Title: CAR 7:1

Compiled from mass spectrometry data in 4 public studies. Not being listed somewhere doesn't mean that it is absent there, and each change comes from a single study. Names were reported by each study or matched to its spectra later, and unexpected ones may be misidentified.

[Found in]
  liver (Macaca fascicularis)  1 study
  epididymal adipose tissue (Mus musculus)  1 study
  cerebral cortex (Mus musculus)  1 study
  liver (Mus musculus)  1 study
  skeletal muscle (Mus musculus)  1 study
  CD4+ T cells (Mus musculus)  1 study

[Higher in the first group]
  in vitro differentiated CD4+ T cells from wild-type C57BL/6 mice | Th17 conditions vs no added cytokines, wild type | 2.4× (n=3)